SENP1 (ULP_PROTEASE domain-containing protein) in Gallus gallus [A0A1D5PIW4]

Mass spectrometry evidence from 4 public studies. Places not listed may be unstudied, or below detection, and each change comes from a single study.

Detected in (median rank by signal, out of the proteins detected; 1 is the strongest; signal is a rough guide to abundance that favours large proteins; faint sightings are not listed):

• chondrogenic micromass culture | #3000 of 5900 (1 study)
• midbrain | #3400 of 5800 (1 study)
• DT40 cells | #3900 of 6100 (1 study)

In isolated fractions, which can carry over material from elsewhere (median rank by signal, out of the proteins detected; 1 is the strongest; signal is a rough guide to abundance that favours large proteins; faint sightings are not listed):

• DT40 cells, chromatin | #1600 of 5700 (1 study)